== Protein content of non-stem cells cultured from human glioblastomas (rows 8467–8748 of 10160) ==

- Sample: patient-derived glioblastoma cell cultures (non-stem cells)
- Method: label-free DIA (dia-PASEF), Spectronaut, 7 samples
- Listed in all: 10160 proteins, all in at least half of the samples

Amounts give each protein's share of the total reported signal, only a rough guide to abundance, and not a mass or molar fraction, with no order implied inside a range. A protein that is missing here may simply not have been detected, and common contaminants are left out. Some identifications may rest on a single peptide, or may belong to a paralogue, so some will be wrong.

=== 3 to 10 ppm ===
symbol	accession	protein
A4GALT	Q9NPC4	Lactosylceramide 4-alpha-galactosyltransferase
ABTB1	Q969K4	Ankyrin repeat and BTB/POZ domain-containing protein 1
ACTR5	Q9H9F9	Actin-related protein 5
ADAMTS2	O95450	A disintegrin and metalloproteinase with thrombospondin motifs 2
ADH1C	P00326	Alcohol dehydrogenase 1C
AFG1L	Q8WV93	AFG1-like ATPase
AGGF1	Q8N302	Angiogenic factor with G patch and FHA domains 1
AHRR	A9YTQ3	Aryl hydrocarbon receptor repressor
ANGEL2	Q5VTE6	Protein angel homolog 2
ANGPT1	Q15389	Angiopoietin-1
ANGPT2	O15123	Angiopoietin-2
ANGPTL4	Q9BY76	Angiopoietin-related protein 4
APOL3	O95236	Apolipoprotein L3
ARL13B	Q3SXY8	ADP-ribosylation factor-like protein 13B
ARL5A	Q9Y689	ADP-ribosylation factor-like protein 5A
ARSK	Q6UWY0	Arylsulfatase K
B4GALNT1	Q00973	Beta-1,4 N-acetylgalactosaminyltransferase 1
BAHD1	Q8TBE0	Bromo adjacent homology domain-containing 1 protein
BANP	Q8N9N5	Protein BANP
BBS9	Q3SYG4	Protein PTHB1
BDP1	A6H8Y1	Transcription factor TFIIIB component B'' homolog
BICRAL	Q6AI39	BRD4-interacting chromatin-remodeling complex-associated protein-like
BOLA3	Q53S33	BolA-like protein 3
BRIP1	Q9BX63	Fanconi anemia group J protein
BTBD9	Q96Q07	BTB/POZ domain-containing protein 9
BUB1B	O60566	Mitotic checkpoint serine/threonine-protein kinase BUB1 beta
C1GALT1C1	Q96EU7	C1GALT1-specific chaperone 1
C1RL	Q9NZP8	Complement C1r subcomponent-like protein
C9orf72	Q96LT7	Guanine nucleotide exchange factor C9orf72
CARD10	Q9BWT7	Caspase recruitment domain-containing protein 10
CBARP	Q8N350	Voltage-dependent calcium channel beta subunit-associated regulatory protein
CCDC28B	Q9BUN5	Coiled-coil domain-containing protein 28B
CCNA2	P20248	Cyclin-A2
CCNL1	Q9UK58	Cyclin-L1
CD40	P25942	Tumor necrosis factor receptor superfamily member 5
CDC45	O75419	Cell division control protein 45 homolog
CDCA7L	Q96GN5	Cell division cycle-associated 7-like protein
CDCP1	Q9H5V8	CUB domain-containing protein 1
CDH1	P12830	Cadherin-1
CDK18	Q07002	Cyclin-dependent kinase 18
CDYL	Q9Y232	Chromodomain Y-like protein
CEP192	Q8TEP8	Centrosomal protein of 192 kDa
CEP55	Q53EZ4	Centrosomal protein of 55 kDa
CGAS	Q8N884	Cyclic GMP-AMP synthase
CKAP2L	Q8IYA6	Cytoskeleton-associated protein 2-like
CKM	P06732	Creatine kinase M-type
CNIH3	Q8TBE1	Protein cornichon homolog 3
CNK3/IPCEF1	G9CGD6	CNK3/IPCEF1 fusion protein
CNST	Q6PJW8	Consortin
COL15A1	P39059	Collagen alpha-1(XV) chain
COQ3	Q9NZJ6	Ubiquinone biosynthesis O-methyltransferase, mitochondrial
COQ7	Q99807	NADPH-dependent 3-demethoxyubiquinone 3-hydroxylase, mitochondrial
CPEB4	Q17RY0	Cytoplasmic polyadenylation element-binding protein 4
CRPPA	A4D126	D-ribitol-5-phosphate cytidylyltransferase
CRYM	Q14894	Ketimine reductase mu-crystallin
CWC22	Q9HCG8	Pre-mRNA-splicing factor CWC22 homolog
CWC25	Q9NXE8	Pre-mRNA-splicing factor CWC25 homolog
CXCL16	Q9H2A7	C-X-C motif chemokine 16
CYB561	P49447	Transmembrane ascorbate-dependent reductase CYB561
CYB5D2	Q8WUJ1	Neuferricin
CYP2S1	Q96SQ9	Cytochrome P450 2S1
DCC	P43146	Netrin receptor DCC
DCHS1	Q96JQ0	Protocadherin-16
DDR1	Q08345	Epithelial discoidin domain-containing receptor 1
DHX58	Q96C10	ATP-dependent RNA helicase DHX58
DIRAS3	O95661	GTP-binding protein Di-Ras3
DUS4L	O95620	tRNA-dihydrouridine(20a/20b) synthase [NAD(P)+]-like
DYNC2I1	Q8WVS4	Cytoplasmic dynein 2 intermediate chain 1
DYNLT2B	Q8WW35	Dynein light chain Tctex-type protein 2B
E2F6	O75461	Transcription factor E2F6
EDRF1	Q3B7T1	Erythroid differentiation-related factor 1
EFCAB7	A8K855	EF-hand calcium-binding domain-containing protein 7
EFHC1	Q5JVL4	EF-hand domain-containing protein 1
ENTPD5	O75356	Nucleoside diphosphate phosphatase ENTPD5
ESRRA	P11474	Steroid hormone receptor ERR1
ETS1	P14921	Protein C-ets-1
EZH2	Q15910	Histone-lysine N-methyltransferase EZH2
F2RL3	Q96RI0	Proteinase-activated receptor 4
FAM13B	Q9NYF5	Protein FAM13B
FAM32A	Q9Y421	Protein FAM32A
FAM83D	Q9H4H8	Protein FAM83D
FBXO17	Q96EF6	F-box only protein 17
FBXO33	Q7Z6M2	F-box only protein 33
FGGY	Q96C11	FGGY carbohydrate kinase domain-containing protein
FKBPL	Q9UIM3	FK506-binding protein-like
FOXC2	Q99958	Forkhead box protein C2
FOXG1	P55316	Forkhead box protein G1
FOXK2	Q01167	Forkhead box protein K2
FRRS1	Q6ZNA5	Ferric-chelate reductase 1
FZD8	Q9H461	Frizzled-8
GABPB1	Q06547	GA-binding protein subunit beta-1
GAREM1	Q9H706	GRB2-associated and regulator of MAPK protein 1
GARNL3	Q5VVW2	GTPase-activating Rap/Ran-GAP domain-like protein 3
GAS6	Q14393	Growth arrest-specific protein 6
GCNT1	Q02742	Beta-1,3-galactosyl-O-glycosyl-glycoprotein beta-1,6-N-acetylglucosaminyltransferase
GDPD5	Q8WTR4	Glycerophosphodiester phosphodiesterase domain-containing protein 5
GID4	Q8IVV7	Glucose-induced degradation protein 4 homolog
GINS3	Q9BRX5	DNA replication complex GINS protein PSF3
GMEB1	Q9Y692	Glucocorticoid modulatory element-binding protein 1
GMEB2	Q9UKD1	Glucocorticoid modulatory element-binding protein 2
GTF2E2	P29084	Transcription initiation factor IIE subunit beta
GTPBP3	Q969Y2	5-taurinomethyluridine-[tRNA] synthase subunit GTPB3, mitochondrial
HAGHL	Q6PII5	Hydroxyacylglutathione hydrolase-like protein
HECW2	Q9P2P5	E3 ubiquitin-protein ligase HECW2
HMCN1	Q96RW7	Hemicentin-1
HPD	P32754	4-hydroxyphenylpyruvate dioxygenase
HPS1	Q92902	BLOC-3 complex member HPS1
HSD17B6	O14756	17-beta-hydroxysteroid dehydrogenase type 6
HSD17B8	Q92506	(3R)-3-hydroxyacyl-CoA dehydrogenase
HSD3B7	Q9H2F3	3 beta-hydroxysteroid dehydrogenase type 7
IGSF3	O75054	Immunoglobulin superfamily member 3
ING2	Q9H160	Inhibitor of growth protein 2
ING4	Q9UNL4	Inhibitor of growth protein 4
ISG20	Q96AZ6	Interferon-stimulated gene 20 kDa protein
ITGB8	P26012	Integrin beta-8
JAK2	O60674	Tyrosine-protein kinase JAK2
JCHAIN	P01591	Immunoglobulin J chain
JMJD4	Q9H9V9	2-oxoglutarate and iron-dependent oxygenase JMJD4
KAT6A	Q92794	Histone acetyltransferase KAT6A
KCTD3	Q9Y597	BTB/POZ domain-containing protein KCTD3
KIAA0586	Q9BVV6	Protein TALPID3
KIF16B	Q96L93	Kinesin-like protein KIF16B
KIF22	Q14807	Kinesin-like protein KIF22
KIF5A	Q12840	Kinesin heavy chain isoform 5A
KLF13	Q9Y2Y9	Krueppel-like factor 13
KLHDC2	Q9Y2U9	Kelch domain-containing protein 2
KLHL13	Q9P2N7	Kelch-like protein 13
KLHL7	Q8IXQ5	Kelch-like protein 7
KMT2C	Q8NEZ4	Histone-lysine N-methyltransferase 2C
KMT2D	O14686	Histone-lysine N-methyltransferase 2D
LAMB3	Q13751	Laminin subunit beta-3
LATS2	Q9NRM7	Serine/threonine-protein kinase LATS2
LRP1B	Q9NZR2	Low-density lipoprotein receptor-related protein 1B
LRP8	Q14114	Low-density lipoprotein receptor-related protein 8
LRRCC1	Q9C099	Leucine-rich repeat and coiled-coil domain-containing protein 1
LTBP4	Q8N2S1	Latent-transforming growth factor beta-binding protein 4
MAB21L1	Q13394	Putative nucleotidyltransferase MAB21L1
MACIR	Q96GV9	Macrophage immunometabolism regulator
MAFF	Q9ULX9	Transcription factor MafF
MAML1	Q92585	Mastermind-like protein 1
MAML2	Q8IZL2	Mastermind-like protein 2
MARS2	Q96GW9	Methionine--tRNA ligase, mitochondrial
MBIP	Q9NS73	MAP3K12-binding inhibitory protein 1
MBTD1	Q05BQ5	MBT domain-containing protein 1
MBTPS1	Q14703	Membrane-bound transcription factor site-1 protease
MCRS1	Q96EZ8	Microspherule protein 1
MDK	P21741	Midkine
MED13	Q9UHV7	Mediator of RNA polymerase II transcription subunit 13
MED29	Q9NX70	Mediator of RNA polymerase II transcription subunit 29
MED31	Q9Y3C7	Mediator of RNA polymerase II transcription subunit 31
MED8	Q96G25	Mediator of RNA polymerase II transcription subunit 8
MKS1	Q9NXB0	Tectonic-like complex member MKS1
MLLT3	P42568	Protein AF-9
MMS22L	Q6ZRQ5	Protein MMS22-like
MOSPD1	Q9UJG1	Motile sperm domain-containing protein 1
MTCL3	Q5TF21	Microtubule cross-linking factor 3
MTUS1	Q9ULD2	Microtubule-associated tumor suppressor 1
MYORG	Q6NSJ0	Myogenesis-regulating glycosidase
MYT1	Q01538	Myelin transcription factor 1
NAA80	Q93015	N-alpha-acetyltransferase 80
NARF	Q9UHQ1	Nuclear prelamin A recognition factor
NAT9	Q9BTE0	Alpha/beta-tubulin-N-acetyltransferase 9
NCOA1	Q15788	Nuclear receptor coactivator 1
NDST2	P52849	Bifunctional heparan sulfate N-deacetylase/N-sulfotransferase 2
NDUFC1	O43677	NADH dehydrogenase [ubiquinone] 1 subunit C1, mitochondrial
NEK4	P51957	Serine/threonine-protein kinase Nek4
NFATC1	O95644	Nuclear factor of activated T-cells, cytoplasmic 1
NLRP10	Q86W26	NACHT, LRR and PYD domains-containing protein 10
NMES1	Q9C002	Normal mucosa of esophagus-specific gene 1 protein
NPDC1	Q9NQX5	Neural proliferation differentiation and control protein 1
NRM	Q8IXM6	Nurim
OTULINL	Q9NUU6	Inactive ubiquitin thioesterase OTULINL
PAPOLG	Q9BWT3	Poly(A) polymerase gamma
PAQR7	Q86WK9	Membrane progestin receptor alpha
PATZ1	Q9HBE1	POZ-, AT hook-, and zinc finger-containing protein 1
PCDHB8	Q9UN66	Protocadherin beta-8
PCDHGA11	Q9Y5H2	Protocadherin gamma-A11
PDE3B	Q13370	cGMP-inhibited 3',5'-cyclic phosphodiesterase 3B
PHF8	Q9UPP1	Histone lysine demethylase PHF8
PI15	O43692	Peptidase inhibitor 15
PID1	Q7Z2X4	PTB-containing, cubilin and LRP1-interacting protein
PIK3IP1	Q96FE7	Phosphoinositide-3-kinase-interacting protein 1
PKNOX1	P55347	Homeobox protein PKNOX1
PLEKHG5	O94827	Pleckstrin homology domain-containing family G member 5
PLEKHH2	Q8IVE3	Pleckstrin homology domain-containing family H member 2
PLEKHH3	Q7Z736	Pleckstrin homology domain-containing family H member 3
PLK1	P53350	Serine/threonine-protein kinase PLK1
PLXNB3	Q9ULL4	Plexin-B3
POLE	Q07864	DNA polymerase epsilon catalytic subunit A
POMT2	Q9UKY4	Protein O-mannosyl-transferase 2
PORCN	Q9H237	Protein-serine O-palmitoleoyltransferase porcupine
PPAN	Q9NQ55	Suppressor of SWI4 1 homolog
PPP1R13B	Q96KQ4	Apoptosis-stimulating of p53 protein 1
PPP1R16A	Q96I34	Protein phosphatase 1 regulatory subunit 16A
PRKCE	Q02156	Protein kinase C epsilon type
PRMT6	Q96LA8	Protein arginine N-methyltransferase 6
PTER	Q96BW5	N-acetyltaurine hydrolase
PUS7L	Q9H0K6	Pseudouridylate synthase PUS7L
QSER1	Q2KHR3	Glutamine and serine-rich protein 1
RAD17	O75943	Cell cycle checkpoint protein RAD17
RASSF2	P50749	Ras association domain-containing protein 2
RBM20	Q5T481	RNA-binding protein 20
RC3H2	Q9HBD1	Roquin-2
RCCD1	A6NED2	RCC1 domain-containing protein 1
REPS2	Q8NFH8	RalBP1-associated Eps domain-containing protein 2
RGS4	P49798	Regulator of G-protein signaling 4
RHBDD1	Q8TEB9	Rhomboid-related protein 4
RIPOR2	Q9Y4F9	Rho family-interacting cell polarization regulator 2
RMI2	Q96E14	RecQ-mediated genome instability protein 2
RMND5B	Q96G75	E3 ubiquitin-protein transferase RMND5B
RNF139	Q8WU17	E3 ubiquitin-protein ligase RNF139
RNF169	Q8NCN4	E3 ubiquitin-protein ligase RNF169
RPUSD1	Q9UJJ7	RNA pseudouridylate synthase domain-containing protein 1
RPUSD4	Q96CM3	Pseudouridylate synthase RPUSD4, mitochondrial
RUBCN	Q92622	Run domain Beclin-1-interacting and cysteine-rich domain-containing protein
RUNX2	Q13950	Runt-related transcription factor 2
RXRB	P28702	Retinoic acid receptor RXR-beta
RYK	P34925	Tyrosine-protein kinase RYK
RYR2	Q92736	Ryanodine receptor 2
S100A1	P23297	Protein S100-A1
SALL1	Q9NSC2	Sal-like protein 1
SAMD8	Q96LT4	Sphingomyelin synthase-related protein 1
SAMTOR	Q1RMZ1	S-adenosylmethionine sensor upstream of mTORC1
SARAF	Q96BY9	Store-operated calcium entry-associated regulatory factor
SENP2	Q9HC62	Sentrin-specific protease 2
SERPINI1	Q99574	Neuroserpin
SESN1	Q9Y6P5	Sestrin-1
SFXN4	Q6P4A7	Sideroflexin-4
SFXN5	Q8TD22	Sideroflexin-5
SH2B2	O14492	SH2B adapter protein 2
SIPA1L2	Q9P2F8	Signal-induced proliferation-associated 1-like protein 2
SLBP	Q14493	Histone RNA hairpin-binding protein
SLC10A7	Q0GE19	Sodium/bile acid cotransporter 7
SNX16	P57768	Sorting nexin-16
SP1	P08047	Transcription factor Sp1
SPATA13	Q96N96	Spermatogenesis-associated protein 13
SPINDOC	Q9BUA3	Spindlin interactor and repressor of chromatin-binding protein
SUDS3	Q9H7L9	Sin3 histone deacetylase corepressor complex component SDS3
SUPT20H	Q8NEM7	Transcription factor SPT20 homolog
SVEP1	Q4LDE5	Sushi, von Willebrand factor type A, EGF and pentraxin domain-containing protein 1
SYT1	P21579	Synaptotagmin-1
TAB3	Q8N5C8	TGF-beta-activated kinase 1 and MAP3K7-binding protein 3
TAF5L	O75529	TAF5-like RNA polymerase II p300/CBP-associated factor-associated factor 65 kDa subunit 5L
TBX15	Q96SF7	T-box transcription factor TBX15
TCF3	P15923	Transcription factor E2-alpha
TCTN1	Q2MV58	Tectonic-1
TEAD3	Q99594	Transcriptional enhancer factor TEF-5
TENM2	Q9NT68	Teneurin-2
TENM3	Q9P273	Teneurin-3
TEPSIN	Q96N21	AP-4 complex accessory subunit Tepsin
TESK1	Q15569	Dual specificity testis-specific protein kinase 1
TFAP4	Q01664	Transcription factor AP-4
TLCD1	Q96CP7	TLC domain-containing protein 1
TMEM35A	Q53FP2	Novel acetylcholine receptor chaperone
TMEM62	Q0P6H9	Transmembrane protein 62
TNRC18	O15417	Trinucleotide repeat-containing gene 18 protein
TNRC6C	Q9HCJ0	Trinucleotide repeat-containing gene 6C protein
TPGS1	Q6ZTW0	Tubulin polyglutamylase complex subunit 1
TRAF4	Q9BUZ4	TNF receptor-associated factor 4
TRMT10A	Q8TBZ6	tRNA methyltransferase 10 homolog A
TYW3	Q6IPR3	tRNA wybutosine-synthesizing protein 3 homolog
VCPKMT	Q9H867	Protein N-lysine methyltransferase METTL21D
VSIG4	Q9Y279	V-set and immunoglobulin domain-containing protein 4
XAF1	Q6GPH4	XIAP-associated factor 1
XRCC3	O43542	DNA repair protein XRCC3
YAE1	Q9NRH1	Protein YAE1 homolog
YIPF1	Q9Y548	Protein YIPF1
YJU2B	P13994	Probable splicing factor YJU2B
ZDHHC14	Q8IZN3	Palmitoyltransferase ZDHHC14
ZNF131	P52739	Zinc finger protein 131
ZNF316	A6NFI3	Zinc finger protein 316
ZNF385A	Q96PM9	Zinc finger protein 385A
ZNF446	Q9NWS9	Zinc finger protein 446
ZNF524	Q96C55	Zinc finger protein 524
ZNF581	Q9P0T4	Zinc finger protein 581
ZNF592	Q92610	Zinc finger protein 592
ZNF594	Q96JF6	Zinc finger protein 594
ZNF608	Q9ULD9	Zinc finger protein 608
ZNF629	Q9UEG4	Zinc finger protein 629
ZNF699	Q32M78	Zinc finger protein 699
ZNF771	Q7L3S4	Zinc finger protein 771
ZNRF2	Q8NHG8	E3 ubiquitin-protein ligase ZNRF2